== Membrane-bound glycerophospholipid O-acyltransferase 1 (MBOAT1) in Homo sapiens ==

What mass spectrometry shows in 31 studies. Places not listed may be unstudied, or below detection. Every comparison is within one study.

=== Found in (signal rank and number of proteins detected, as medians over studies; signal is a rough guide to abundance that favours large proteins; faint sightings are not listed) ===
- blood neutrophils  rank 1400 of 4700 (2 studies, 480 to 2400)
- blastocyst  rank 1800 of 5800 (1 study)
- 2-cell embryo  rank 2700 of 6100 (1 study)
- OVCAR-3 cells  rank 3100 of 7300 (1 study)
- colorectal cancer organoids  rank 3400 of 6400 (1 study)
- LPS141 cells  rank 3900 of 8200 (1 study)
- Flp-In T-REx 293 cells  rank 4100 of 8300 (1 study)
- H441 cells  rank 4100 of 7600 (1 study)
- OV231 cells  rank 4100 of 7200 (1 study)
- Jurkat cells  rank 4400 of 7500 (1 study)
- intestinal organoid monolayers (Homo sapiens with microbial community)  rank 4100 of 6300 (1 study)
- jejunal enterocytes  rank 4100 of 6200 (1 study)
- articular chondrocytes  rank 4400 of 7200 (1 study)
- SK-MEL-2 cells  rank 4400 of 6600 (1 study)
- transplanted colon organoids  rank 4400 of 6700 (1 study)
- ovarian tumor  rank 5300 of 8900 (1 study)
- K562 cells  rank 4900 of 7500 (1 study)
- MCF7 cells  rank 5100 of 7500 (2 studies, 4500 to 5800)
- WM239A cells  rank 5000 of 7200 (1 study)
- colorectal tumor  rank 6000 of 10000 (1 study)
- trophectoderm-like cells  rank 5800 of 8600 (1 study)
- MDA-MB-468 cells  rank 6700 of 11000 (1 study)
- iPSC-derived cardiomyocytes  rank 7100 of 11000 (1 study)
- LS180 cells  rank 7500 of 11000 (1 study)

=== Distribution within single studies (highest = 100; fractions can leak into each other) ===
- HCC1419 cells 100, MCF7 cells 28, T47D cells 28, BT-20 cells 26, down to MDA-MB-157 cells 17
- LC4-1 cells 100, MOLT-13 cells 58, CCRF-SB cells 50, ALL-SIL cells 48, down to TANOUE cells 13
- SK-MEL-2 cells 100, MCF7 cells 84, K562 cells 51, LPS141 cells 51, down to Jurkat cells 35

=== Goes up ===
- human Calu-3 lung adenocarcinoma cells; alpha variant SARS-CoV-2 (7 days) vs not infected: 1.3x (n=3)
- microdissected parenchymal regions of pancreas from pancreatic ductal adenocarcinoma patients; neoplastic parenchyma vs histologically healthy acinar parenchyma: 3.5x (n=9)
- human HEK293 Flp-In T-REx cells with tetracycline-induced KRAS-APEX2 fusion; KRAS G13D vs wild-type KRAS expression: 1.7x (n=3)
- human jejunal enteroids derived from adult stem cells; apical-out suspension culture vs Matrigel culture, both in differentiation medium for 6 days: 2.9x (n=4)
- human MCF7 breast cancer cells; tamoxifen-resistant (TAMR) vs parental, both serum-starved and unstimulated: 2.8x (n=3)
- human MEL202 uveal melanoma cells with SF3B1 R625G mutation; talazoparib (50 nM, 48 h) vs DMSO: 1.4x (n=3)
- human SW1222 colorectal cancer cells; hypoxia vs normoxia, both at pH 6.4: 1.8x (n=3)

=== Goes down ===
- H9 human embryonic stem cells differentiating into induced neurons by NGN2 induction; day 4 vs day 0 of neuronal differentiation: 1.6x (n=2)
- H9 human embryonic stem cells differentiating into induced neurons by NGN2 induction; day 6 vs day 0 of neuronal differentiation: 1.9x (n=2)
- H9 human embryonic stem cells differentiating into induced neurons by NGN2 induction; day 8 vs day 0 of neuronal differentiation: 2.3x (n=2)
- H9 human embryonic stem cells differentiating into induced neurons by NGN2 induction; day 10 vs day 0 of neuronal differentiation: 2.9x (n=2)
- H9 human embryonic stem cells differentiating into induced neurons by NGN2 induction; day 12 vs day 0 of neuronal differentiation: 2.5x (n=2)
- human induced pluripotent stem cells 201B7 vs human dermal fibroblasts HDF1388 in culture; iPSC 201B7 vs parental dermal fibroblasts: quantified only in Fibroblasts (n=3)
- human MCF7 breast cancer cells; long-term estrogen-deprived (LTED) vs parental, both serum-starved and unstimulated: quantified only in parental 0 min (n=3)
- human SH-SY5Y neuroblastoma cells; differentiation for 10 days vs undifferentiated, wild type: 2.1x (n=3)

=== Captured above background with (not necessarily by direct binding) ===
- anti-FLAG pull-downs from human HaCaT keratinocytes expressing FLAG-tagged dengue virus envelope protein; wild-type envelope pull-down vs control pull-down: 5.1x (n=3)
- anti-FLAG pull-downs from human HaCaT keratinocytes expressing FLAG-tagged dengue virus envelope protein; E273T envelope pull-down vs control pull-down: 6x (n=3)
- anti-FLAG pull-downs from human Huh7 cells expressing FLAG-tagged dengue virus envelope protein; wild-type envelope pull-down vs control pull-down: quantified only in Huh7 WT E (n=3)
- anti-FLAG pull-downs from human Huh7 cells expressing FLAG-tagged dengue virus envelope protein; E273T envelope pull-down vs control pull-down: quantified only in Huh7 E273T (n=3)